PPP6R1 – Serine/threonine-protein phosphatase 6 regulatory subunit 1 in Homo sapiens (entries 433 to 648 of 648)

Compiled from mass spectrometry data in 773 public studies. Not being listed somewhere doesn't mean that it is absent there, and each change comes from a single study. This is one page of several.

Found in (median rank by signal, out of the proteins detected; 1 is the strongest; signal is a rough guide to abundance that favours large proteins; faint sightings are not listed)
• NT2-D1 cells: rank 3400 of 5000 (1 study)
• iPSC-derived astrocytes: rank 4000 of 6900 (2 studies, 3600 to 4500)
• midbrain organoids: rank 3800 of 6300 (1 study)
• brain endothelial cells: rank 4500 of 8500 (1 study)
• hippocampus: rank 3500 of 5300 (1 study)
• liver: rank 3500 of 5100 (3 studies, 3200 to 3800)
• fibroblasts (Homo sapiens with Murine respirovirus): rank 4200 of 7300 (1 study)
• induced neurons: rank 4300 of 7600 (3 studies, 2400 to 4300)
• cultured adipocytes: rank 3800 of 6000 (1 study)
• neural progenitor cells: rank 4200 of 7500 (2 studies, 4200 to 4300)
• H441 cells: rank 4300 of 7700 (2 studies, 4000 to 4600)
• tumor pericytes: rank 3700 of 5600 (1 study)
• OE33 cells: rank 3700 of 5500 (1 study)
• LNCaP cells: rank 4000 of 6600 (3 studies, 3900 to 4100)
• HaCaT cells: rank 4600 of 8400 (3 studies, 2900 to 5200)
• pluripotent stem cells: rank 3800 of 5600 (1 study)
• skin organoid epidermis: rank 4200 of 7100 (1 study)
• pericytes: rank 4100 of 6500 (1 study)
• Panc 10.05 cells: rank 3800 of 5500 (1 study)
• Huh7 cells: rank 4400 of 7600 (7 studies, 3100 to 5300)
• differentiated neural progenitor cells: rank 3900 of 5900 (1 study)
• HMC3 cells: rank 4600 of 8100 (2 studies, 4100 to 5100)
• iPSC-derived retinal pigment epithelium: rank 4500 of 7600 (1 study)
• OECM-1 cells: rank 4200 of 6700 (1 study)
• fibroblasts: rank 4400 of 7500 (2 studies, 4100 to 4700)
• SNU-423 cells: rank 4200 of 6600 (1 study)
• KYSE-270 cells: rank 4700 of 8300 (1 study)
• liver spheroids: rank 4000 of 5900 (1 study)
• prostate cancer cells: rank 5100 of 9600 (1 study)
• kidney cortex: rank 4100 of 6200 (1 study)
• white matter: rank 4400 of 6900 (1 study)
• pancreas: rank 4200 of 6300 (2 studies, 4100 to 4300)
• luminal progenitor cells: rank 4000 of 5800 (1 study)
• hESC-derived organoids: rank 4500 of 7200 (1 study)
• OV81.2 cells: rank 4500 of 7200 (1 study)
• IMR-90 cells: rank 4600 of 7500 (1 study)
• valve interstitial cells: rank 4700 of 7600 (1 study)
• embryoid bodies: rank 4600 of 7200 (1 study)
• iPSC-derived cardiac cells: rank 4500 of 6800 (1 study)
• SU.86.86 cells: rank 4800 of 7900 (1 study)
• QBI-293 cells: rank 4600 of 7000 (1 study)
• iPSC-derived midbrain progenitor cells: rank 4500 of 6700 (1 study)
• HaCaT cells (Homo sapiens with Human alphaherpesvirus 1): rank 4500 of 6600 (1 study)
• kidney: rank 4400 of 6400 (1 study)
• Hep3B2.1-7 cells: rank 4500 of 6600 (1 study)
• Huh7 cells (Homo sapiens with MERS coronavirus): rank 4600 of 6900 (1 study)
• iPSC-derived midbrain dopaminergic neurons: rank 4600 of 6800 (2 studies, 4400 to 4800)
• HFFF2 cells: rank 4600 of 6700 (1 study)
• foreskin fibroblasts: rank 4800 of 7200 (1 study)
• MelJuSo cells: rank 4600 of 6700 (1 study)
• K029A cells: rank 4600 of 6600 (1 study)
• medulloblastoma: rank 5100 of 7700 (2 studies, 4600 to 5600)
• 293T cells (Homo sapiens with Severe acute respiratory syndrome coronavirus 2): rank 5100 of 7600 (1 study)
• 293T cells: rank 5100 of 7600 (1 study)
• colon organoids: rank 5100 of 7400 (1 study)
• MCF7 and T47D cells: rank 5100 of 7400 (1 study)
• trophectoderm-like cells: rank 5600 of 8600 (1 study)
• Huh7 cells (Homo sapiens with Severe acute respiratory syndrome coronavirus 2): rank 5300 of 7600 (1 study)
• prefrontal cortex: rank 5700 of 8500 (1 study)
• medulloblastoma tumor: rank 5700 of 8300 (1 study)

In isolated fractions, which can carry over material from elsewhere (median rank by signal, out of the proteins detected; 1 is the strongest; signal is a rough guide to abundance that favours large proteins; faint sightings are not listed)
• MDS-L cells, nucleus: rank 270 of 2400 (1 study)
• KE-37 cells, centrosomes: rank 600 of 3000 (1 study)
• primary NK cells, extracellular vesicles: rank 510 of 1700 (1 study)
• fibroblasts, cytosol: rank 1100 of 6100 (1 study)
• fibroblasts, cytosol (Homo sapiens with Murine respirovirus): rank 1100 of 5900 (1 study)
• rhabdomyosarcoma cells, membranes: rank 1200 of 4500 (1 study)
• Jurkat cells, extracellular vesicles: rank 1400 of 4600 (1 study)

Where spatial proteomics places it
• cytosol: U2OS cells, Flp-In 293 cells, SGBS adipocytes, THP-1 cells, iNeurons, CFBE41o- cells, A549 cells

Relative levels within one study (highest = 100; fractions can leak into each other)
• haematopoietic and lymphoid cancer cell lines 100, skin cancer cell lines 48, stomach cancer cell lines 41, pleura cancer cell lines 41, down to upper aerodigestive tract cancer cell lines 23
• HCC1937 cells 100, HCC1954 cells 88, HCC70 cells 80, BT-549 cells 71, down to HCC1569 cells 49
• MDA-MB-157 cells 100, BT-20 cells 93, HCC1143 cells 78, HCC1419 cells 78, down to T47D cells 52
• HCC1937 cells 100, SUM185PE cells 92, BT-549 cells 78, MDA-MB-231 cells 72, down to HCC2157 cells 43
• Kupffer cells 100, hepatic stellate cells 40, liver sinusoidal endothelial cells 26, hepatocytes 5
• SEM cells cell surface 100, REH cells cell surface 88, KOPN-8 cells cell surface 79, BV-173 cells cell surface 74, down to RS4;11 cells cell surface 29
• OCI-AML2 cells 100, Mono-Mac-6 cells 96, U-937 cells 95, HL-60 cells 94, down to HEL92.1.7 cells 33
• COR-L24 cells 100, TT cells 58, KYSE-270 cells 26, SU.86.86 cells 22
• Jurkat cells 100, SK-N-AS cells 43, CAL-33 cells 42, HEK293T cells 33
• PLC/PRF/5 cells 100, SNU-182 cells 97, HLF cells 93, HLE cells 85, down to SNU-387 cells 49
• Jurkat cells 100, K562 cells 76, SK-MEL-2 cells 65, BLM cells 56, down to MCF7 cells 34
• MIA PaCa-2 cells 100, PANC-1 cells 78, HPAC cells 76, AsPC-1 cells 72, down to Panc 10.05 cells 24
• PH5CH-LTm cells 100, PLC/PRF/5 cells 16, SNU-182 cells 15, HLF cells 15, down to SNU-387 cells 8
• NCI-H1975 cells culture medium 100, NCI-H23 cells culture medium 29, NCI-H1437 cells culture medium 28
• fractions of neural stem cells: cytosol 100, whole 71, nucleus 31
• MOLM-16 cells 100, NOMO-1 cells 46, K562 cells 42

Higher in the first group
• human BT-549 breast cancer cells vs human MCF-10A breast epithelial cells; BT-549 triple-negative breast cancer cells vs non-tumorigenic MCF-10A cells: 3.4x (n=9)
• engineered cardiac microtissues from human embryonic stem cell-derived cardiomyocytes and fibroblasts; hESC-macrophage engraftment vs no macrophages, day 3: 2.9x (n=7)
• human gingival fibroblasts cultured in vitro; HSV-1 infection 36 h vs 0 h: 1.5x (n=3)
• human HCCLM3 hepatocellular carcinoma cells; TGFB1 (10 ng/mL, 48 h) vs untreated: 1.8x (n=3)
• human FreeStyle 293-F (HEK293) suspension cells; AAV5 triple transfection (72 h) vs mock transfection: 1.6x (n=3)
• human embryonic stem cell-derived skeletal muscle myotubes (GENEA016 line) differentiated in culture; testosterone, follistatin and myokine cocktail combined vs untreated: 1.7x (n=3)
• human embryonic stem cell-derived skeletal muscle myotubes (GENEA016 line) differentiated in culture; follistatin vs untreated: 1.6x (n=3)
• liver tissue from patients with hepatocellular carcinoma; hepatocellular carcinoma tumor vs adjacent non-tumor tissue: 2.4x (n=124)
• human MCF-7 breast cancer cells; FGF2 (24 h) vs control: 2.5x (n=3)
• human MCF-7 breast cancer cells; FGF4 (24 h) vs control: 1.9x (n=3)
• human MDA-MB-231 breast cancer cells vs human MCF-10A breast epithelial cells; MDA-MB-231 triple-negative breast cancer cells vs non-tumorigenic MCF-10A cells: 3.5x (n=9)
• human PC3 prostate cancer cells vs human RWPE-1 benign prostate epithelial cells; PC3 prostate cancer cells vs benign RWPE-1 cells, both in MEM: 2.1x (n=3)
• human RPE1 cells arrested in G1 with palbociclib; palbociclib alone (enlarged) vs palbociclib plus Torin1 for 6 days: 1.3x (n=3)
• human RPE1 cells arrested in G1 with palbociclib; enlarged cells vs contact-inhibited cells, both in palbociclib for 6 days: 1.3x (n=3)
• human thymus tissue; type B3 thymoma vs type A thymoma: 2.5x (n=5)

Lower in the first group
• primary B cells isolated from human peripheral blood and cultured; EBV infection (7 days) vs uninfected: 1.4x (n=3)
• primary B cells isolated from human peripheral blood and cultured; EBV infection (28 days) vs uninfected: 1.5x (n=3)
• high-abundance-protein-depleted serum from adult humans; COVID-19 patients vs healthy controls: 1.5x (n=7)
• cultured human cells; STM METTL3 inhibitor vs DMSO: 1.3x (n=4)
• human imBMEP-A immortalized bone marrow erythroid progenitor cells; day 7 vs day 0 of differentiation: 3.2x (n=8)
• human iPSC-derived cardiomyocytes; day 60 vs day 5 of maturation, cTnC D65A mutant: 6.5x (n=3)
• human KOLF2.1J iPSCs differentiated into neurons in culture; day 7 of neuronal differentiation vs undifferentiated iPSCs: 2x (n=5)
• human KOLF2.1J iPSCs differentiated into neurons in culture; day 14 of neuronal differentiation vs undifferentiated iPSCs: 1.5x (n=5)
• human KOLF2.1J iPSCs differentiated into neurons in culture; day 21 of neuronal differentiation vs undifferentiated iPSCs: 1.6x (n=5)
• human KOLF2.1J iPSCs differentiated into neurons in culture; day 28 of neuronal differentiation vs undifferentiated iPSCs: 2x (n=5)
• human Ff-I01 iPSCs differentiated into hepatocyte-like cells in 2D culture; day 7 of differentiation vs day 0 iPSCs: 1.5x (n=3)
• human Ff-I01 iPSCs differentiated into hepatocyte-like cells in 2D culture; day 11 of differentiation vs day 0 iPSCs: 1.6x (n=3)
• human Ff-I01 iPSCs differentiated into hepatocyte-like cells in 2D culture; day 13 of differentiation vs day 0 iPSCs: 1.5x (n=3)
• human K029A melanoma cells; chronic BRAF-inhibitor resistant vs parental, both DMSO-treated: 1.3x (n=3)
• human MDA-MB-231 triple-negative breast cancer cells; radioresistant vs parental (radiosensitive): 1.5x (n=3)
• human OCI-Ly8 diffuse large B cell lymphoma cells; DOT1L inhibitor plus EZH2 inhibitor vs DMSO: 1.6x (n=4)
• human PaTu-8902 pancreatic cancer cells; 5 uM brequinar (24 h) vs DMSO: 1.4x (n=3)
• human PaTu-8902 pancreatic cancer cells; 500 nM brequinar (7 days) vs DMSO: 1.6x (n=3)
• human PaTu-8902 pancreatic cancer cells; 5 uM brequinar (7 days) vs DMSO: 1.3x (n=3)
• human SKOV3 ovarian cancer cells; PIK3R2 siRNA vs nonspecific siRNA: 1.7x (n=3)
• human SW620 colorectal cancer cells; oxaliplatin vs untreated, both with OGT knockdown: quantified only in siOGT (n=3)
• human THP-1 monocytic cells; LPS (100 ng/ml, 24 h) vs untreated: 1.5x (n=3)
• PMA-differentiated human THP-1 macrophages vs human THP-1 cells; PMA-differentiated M0 macrophages vs undifferentiated THP-1 monocytes: 1.6x (n=3)

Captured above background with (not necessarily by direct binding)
• anti-FLAG pull-downs from human 293GP cells; FLAG-RSK3 pull-down vs empty FLAG vector pull-down: quantified only in FLAG-RSK3 (n=3)
• streptavidin pull-downs of biotinylated proteins from human cells expressing TurboID constructs; TurboID-KCNK3 pull-down vs YFP or empty-vector control: quantified only in TurboID-KCNK3 (n=4)
• miniTURBO proximity-labeling pull-downs from human cells stably expressing HA-miniTURBO constructs; C-terminally tagged ULK1 proximity labeling vs HA-miniTURBO-GFP: 2.7x (n=3)
• streptavidin pull-downs of biotinylated proteins from human cells with doxycycline-inducible TurboID fusions; RAF1 catalytic domain-TurboID vs GFP-TurboID, both in full medium: 2.1x (n=3)
• streptavidin pull-downs of biotinylated proteins from human cells with doxycycline-inducible TurboID fusions; RAF1 catalytic domain-TurboID vs GFP-TurboID, both serum starved for 20 h: 2.3x (n=3)
• streptavidin pull-downs of biotinylated proteins from human cells with doxycycline-inducible TurboID fusions; RAF1 catalytic domain-TurboID vs GFP-TurboID, both amino acid starved for 30 min: 2.6x (n=3)
• streptavidin pull-downs of biotinylated ubiquitin probes from human cell lysate; Ub-ADPr probe pull-down vs Ub75 control probe, without H2O2: quantified only in Ub-ADPr no H2O2 (n=3)
• anti-HA pull-downs from human cultured cells arrested in mitosis with nocodazole and treated with BI-2536; PLK1-3HA pull-down vs control pull-down: 24x (n=6)
• BioID proximity-labeling pull-downs from human Flp-In T-REx 293 cells; BirA-ADAR1 p150 EAA mutant vs BirA-GFP, both interferon alpha 2a treated: quantified only in p150 EAA IFN (n=3)
• anti-FLAG pull-downs from human HCT116 colon cancer cells; FLAG-MAPK1 pull-down vs empty vector pull-down: 5.7x (n=6)
• Sec61b pull-downs from human HEK293 cells; wild-type Sec61b pull-down vs control pull-down: quantified only in Sec61b WT (n=2)
• Sec61b pull-downs from human HEK293 cells; wild-type Sec61b pull-down with ER stress-inducing drug vs control pull-down: quantified only in Sec61b WT + drug (n=2)
• anti-HA immunoprecipitates from human HEK293 cells stably expressing GFP or HA-tagged mouse iRhom2; wild-type iRhom2-3xHA pull-down vs GFP control: quantified only in wild-type iRhom2 (n=3)
• anti-FLAG pull-downs from human Flp-In T-REx HEK293 cells inducibly expressing V5-FLAG-tagged GCase or empty vector; wild-type GCase pull-down vs empty vector control: 4.6x (n=2)
• anti-FLAG pull-downs from human Flp-In T-REx HEK293 cells inducibly expressing V5-FLAG-tagged GCase or empty vector; E326K GCase pull-down vs empty vector control: 5.2x (n=2)
• anti-FLAG pull-downs from human Flp-In T-REx HEK293 cells inducibly expressing V5-FLAG-tagged GCase or empty vector; L444P GCase pull-down vs empty vector control: 3.7x (n=2)
• streptavidin pull-downs of biotinylated proteins from human Flp-In T-REx HEK293 cells; TurboID-TTC5 pull-down vs untagged cells, both DMSO: 5.3x (n=2)
• streptavidin pull-downs of biotinylated proteins from human HEK293 Flp-In cells expressing TurboID-RNF10 vs streptavidin pull-downs of biotinylated proteins from human HEK293 Flp-In cells expressing TurboID-eGFP; TurboID-RNF10 (24 h) pull-down vs TurboID-eGFP (6 h induction) pull-down: 2.3x (n=3)
• GlcNAz click-chemistry pull-downs from human HEK293T cells; GlcNAz labeling vs no GlcNAz: 5.3x (n=3)
• Strep affinity pull-downs from human HEK293T cells; TwinStrep-AMPK alpha1 pull-down vs vector control pull-down: 8.1x (n=3)
• streptavidin pull-downs from human HEK293T cells transiently expressing BirA* fusion proteins; BirA*-LSD1 pull-down vs BirA*-NLS: 2.7x (n=3)
• streptavidin pull-downs from human HEK293T cells transiently expressing BirA* fusion proteins; BirA*-CoREST1 pull-down vs BirA*-NLS: 2.4x (n=3)
• streptavidin pull-downs from human HEK293T cells transiently expressing BirA* fusion proteins; BirA*-PHF21A pull-down vs BirA*-NLS: 5.3x (n=3)
• anti-GFP pull-downs from human HEK293T cells transiently expressing GFP-fusion proteins; GFP-TRIB3 pull-down vs GFP alone: 11x (n=3)
• anti-GFP pull-downs from human HEK293T cells transiently expressing GFP-fusion proteins; GFP-TRIB3 N-terminal deletion pull-down vs GFP alone: 8.4x (n=3)
• anti-GFP pull-downs from human HEK293T cells transiently expressing GFP-fusion proteins; GFP-TRIB3 C-terminal deletion pull-down vs GFP alone: 14x (n=3)
• human 293T cells expressing APEX2 alone or APEX2-tagged ER exit site components; APEX2-SEC12 vs APEX2 alone, in TECPR2 mutant cells: 3.5x (n=4)
• human 293T cells expressing APEX2 alone or APEX2-tagged ER exit site components; APEX2-SEC13 vs APEX2 alone, in TECPR2 mutant cells: 7x (n=4)
• human 293T cells expressing APEX2 alone or APEX2-tagged ER exit site components; APEX2-SEC16A vs APEX2 alone, in TECPR2 mutant cells: 4.4x (n=4)
• human 293T cells expressing APEX2 alone or APEX2-tagged ER exit site components; APEX2-SEC23B vs APEX2 alone, in TECPR2 mutant cells: 2.3x (n=4); this study has 2 more such comparisons
• streptavidin pull-downs from human HEK293T (Flp-In T-REx 293) cells with tetracycline-induced expression of the biotin ligase BirA*, grown with biotin; PSMA4-BirA* pull-down vs BirA* alone: 3.3x (n=4)
• streptavidin pull-downs of biotinylated proteins from human HEK293T cells; APEX2-HspB2 with equimolar HspB3 vs APEX2-NLS control: 4.8x (n=2)
• anti-FLAG pull-downs from human HEK293T cells; FLAG-SpCas9 EAAE mutant pull-down vs FLAG empty vector: quantified only in Cas9 EAAE (n=2)
• streptavidin pull-downs of biotinylated proteins from SGTA-knockout human HepG2 cells expressing BioID2 fusions; wild-type SGTA-BioID2 vs Myc-BioID2: 3.2x (n=3)
• anti-HA pull-downs from human HepG2-NTCP cells transfected with empty vector or HA-tagged hepatitis B virus core protein; HBc-HA pull-down vs empty vector control pull-down: quantified only in HBc-HA (n=3)
• anti-HA pull-downs from human HT29 colorectal cancer cells with doxycycline-induced transgene; POU5F1B-HA pull-down vs GFP control: quantified only in HT29 POU5F1B (n=3)
• streptavidin pull-downs of biotinylated proteins from human Jurkat T cells; Kv1.3-TurboID fusion pull-down vs non-TurboID control pull-down: quantified only in Kv1.3-TurboID (n=3)
• streptavidin pull-downs of biotin-labelled proteins from MALT1-knockout Jurkat cells reconstituted with UltraID constructs; UltraID-MALT1 wild type vs UltraID-P2A-MALT1 control: quantified only in UltraID-MALT1 wt (n=3)
• anti-FLAG pull-downs from human MDA-MB-231 cells; Flag-UBL3 pull-down vs Flag-UBL3 C113/114A mutant pull-down: quantified only in Flag-UBL3 (n=3)
• streptavidin pull-downs of biotinylated proteins from human MRC-5/hTERT lung fibroblasts expressing TurboID fusions; TYK2-TurboID vs TurboID-GFP-NES, no IFN-α2: 6.4x (n=3)
• streptavidin pull-downs of biotinylated proteins from human MRC-5/hTERT lung fibroblasts expressing TurboID fusions; TYK2-TurboID vs TurboID-GFP-NES, both with IFN-α2 for 20 min: 20x (n=3)
• anti-V5 pull-downs from human OVCAR5 ovarian cancer cells; V5-CT45 pull-down vs V5 alone: quantified only in OVCAR5 V5-CT45 (n=3)
• KMT2A-rearranged B-cell precursor acute lymphoblastic leukemia patient-derived xenograft cells isolated from spleens of NSG mice; surface biotinylation pull-down vs non-biotinylated control: 2.4x (n=11)
• anti-rabbit IgG and antibody pull-downs from human PC-3M prostate cancer cells; anti-KMT9α pull-down vs rabbit IgG: quantified only in KMT9α IP (n=3)
• anti-TY-1 pull-downs from human RPE1 hTERT TP53-/- BRCA1-/- cells with dox-inducible BRCA1 constructs; BRCA1 lacking exon 11 pull-down vs empty vector pull-down: quantified only in BRCA1 delta11 (n=3)
• anti-Flag pull-downs from human SW620 colorectal cancer cells; SLAP-Flag pull-down vs control pull-down: 4x (n=3)

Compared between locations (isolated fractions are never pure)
• Homo sapiens CD4+ T cells; nucleus vs cytosol, resting cells: 4.7x lower (n=3)
• Homo sapiens CD4+ T cells; membrane/organelle fraction vs cytosol, resting cells: 3.8x lower (n=3)
• Homo sapiens; immortalized HCMEC/D3 cells vs primary HBMVEC: 1.7x lower (n=3)
• Homo sapiens HEK293F cells; nuclear fraction vs cytoplasmic fraction: 3x lower (n=4)
• Homo sapiens; hepatic stellate cells vs hepatocytes: 8x higher (n=3)
• human neural stem cells; nucleus vs whole cell input: 2.3x lower (n=4)
• human neural stem cells; nucleus vs cytosol: 3.2x lower (n=4)
• Homo sapiens; PC3 vs 22RV1 cells, both vehicle controls in full medium: 5.5x higher (n=2)
• Homo sapiens; whole adipose tissue vs stromal vascular fraction: quantified only in Stromal vascular fraction (n=7)

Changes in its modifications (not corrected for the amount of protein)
• S529 phosphorylation (Q9UPN7): human A549-ACE2 cells; SARS-CoV-2 infection (24 h) vs mock: 2x higher (n=3)
• S529 phosphorylation (Q9UPN7): human OVCAR5 ovarian cancer cells; cisplatin for 24 h vs untreated, V5-CT45 cells: 1.7x higher (n=4)
• S529 phosphorylation (Q9UPN7): human SW-480 colorectal adenocarcinoma cells; LB-100 (4 µM, 12 h) vs untreated: 1.7x higher (n=4)
• S530 phosphorylation (Q9UPN7): human A549-ACE2 cells; SARS-CoV-2 infection (24 h) vs mock: 2.2x higher (n=3)
• S530 phosphorylation (Q9UPN7): human H1944 lung adenocarcinoma cells grown after hormone deprivation; hydrocortisone (2.75 µM, 48 h) vs vehicle: 5.5x lower (n=3)
• S530 phosphorylation (Q9UPN7): human U251 glioblastoma cells; 10 µM L41 (72 h) vs untreated: 2.8x lower (n=4)
• S531 phosphorylation (Q9UPN7): human A549-ACE2 cells; SARS-CoV-2 infection (24 h) vs mock: 2.9x higher (n=3)
• S531 phosphorylation (Q9UPN7): human ACHN kidney cancer cells with RICTOR shRNA; ionizing irradiation vs not irradiated, RICTOR knockdown: 6.5x lower (n=4)
• S531 phosphorylation (Q9UPN7): differentiated human SGBS adipocytes at day 12; 2 µM rosiglitazone vs solvent control: 1.7x higher (n=4)
• S726 phosphorylation (Q9UPN7): human cardiac myocytes (HCM) in culture; 10% serum (10 min) vs untreated: 3.7x higher (n=4)
• S726 phosphorylation (Q9UPN7): human D425 medulloblastoma cells; bFGF (50 ng/ml, 5 min) vs PBS, both with Prostetin pretreatment: 1.8x higher (n=3)
• S726 phosphorylation (Q9UPN7): human DLD-1 cells; 10% serum (10 min) vs untreated: 4.6x higher (n=4)
• S726 phosphorylation (Q9UPN7): human HaCaT cells; 10% serum (10 min) vs untreated: 180x higher (n=4)
• S726 phosphorylation (Q9UPN7): human HepG2 cells; 10% serum (10 min) vs untreated: 2.9x higher (n=4)
• S726 phosphorylation (Q9UPN7): human MIA PaCa-2 cells; 10% serum (10 min) vs untreated: 2.5x higher (n=4)
• S726 phosphorylation (Q9UPN7): human ML-1 cells; 10% serum (10 min) vs untreated: 3.3x higher (n=4)
• S759 phosphorylation (Q9UPN7): human BL-2 Burkitt lymphoma cells; 30 min anti-IgM stimulation vs unstimulated, both with DMSO solvent: 1.5x higher (n=2)
• S759 phosphorylation (Q9UPN7): washed blood platelets from healthy adult volunteers; CRP-XL (10 µg/ml, 5 min) vs resting: 1.3x higher (n=5)
• S759 phosphorylation (Q9UPN7): human BT-474 cells; 10% serum (10 min) vs untreated: 1.6x higher (n=4)
• S759 phosphorylation (Q9UPN7): human cardiac myocytes (HCM) in culture; 10% serum (10 min) vs untreated: 4x higher (n=4)
• S759 phosphorylation (Q9UPN7): human DLD-1 cells; 10% serum (10 min) vs untreated: 2.2x higher (n=4)
• S759 phosphorylation (Q9UPN7): human MIA PaCa-2 pancreatic cancer cells; MRTX1257 (24 h) vs DMSO: 1.5x lower (n=4)
• S759 phosphorylation (Q9UPN7): human ML-1 cells; 10% serum (10 min) vs untreated: 1.6x higher (n=4)
• S759 phosphorylation (Q9UPN7): human skin-derived mast cells cultured from skin; SCF (8 min) vs untreated: 8.9x higher (n=3)
• S759 phosphorylation (Q9UPN7): human skin-derived mast cells cultured from skin; SCF (30 min) vs untreated: 16x higher (n=3)
• S759 phosphorylation (Q9UPN7): human skin-derived mast cells cultured from foreskin tissue; SCF (8 min) vs untreated: 8.9x higher (n=3)
• S759 phosphorylation (Q9UPN7): human skin-derived mast cells cultured from foreskin tissue; SCF (30 min) vs untreated: 16x higher (n=3)
• S759 phosphorylation (Q9UPN7): human SW-480 colorectal adenocarcinoma cells; LB-100 (4 µM, 12 h) vs untreated: 1.9x higher (n=4)
• S759 phosphorylation (Q9UPN7): CMAS knockout THP-1 macrophages stimulated with LPS; lipid-tethered Siglec-9 glycopolypeptide vs vehicle, both with LPS for 5 min: 1.3x higher (n=3)
• S759 phosphorylation (Q9UPN7): human WM239a melanoma cells stably expressing BRAF V600E; trametinib (1 µM, 2 h) vs DMSO: 2.3x lower (n=4)
• S877 phosphorylation (Q9UPN7): human skin-derived mast cells cultured from skin; SCF (8 min) vs untreated: 3.2x higher (n=3)
• S877 phosphorylation (Q9UPN7): human skin-derived mast cells cultured from skin; SCF (30 min) vs untreated: 4.9x higher (n=3)
• S877 phosphorylation (Q9UPN7): human skin-derived mast cells cultured from foreskin tissue; SCF (8 min) vs untreated: 3.2x higher (n=3)
• S877 phosphorylation (Q9UPN7): human skin-derived mast cells cultured from foreskin tissue; SCF (30 min) vs untreated: 4.9x higher (n=3)
• T524 phosphorylation (Q9UPN7): human OVCAR5 ovarian cancer cells; cisplatin for 24 h vs untreated, V5-CT45 cells: 1.5x higher (n=4)
• T524 phosphorylation (Q9UPN7): differentiated human SGBS adipocytes at day 12; 2 µM rosiglitazone vs solvent control: quantified only in solvent (n=4)
• T725 phosphorylation (Q9UPN7): washed blood platelets from healthy adult volunteers; CRP-XL (10 µg/ml, 5 min) vs resting: 3.5x higher (n=5)
• Y700 phosphorylation (Q9UPN7): human BT-474 cells; 10% serum (10 min) vs untreated: 2.5x higher (n=4)
• Y700 phosphorylation (Q9UPN7): human cardiac myocytes (HCM) in culture; 10% serum (10 min) vs untreated: 4.2x lower (n=4)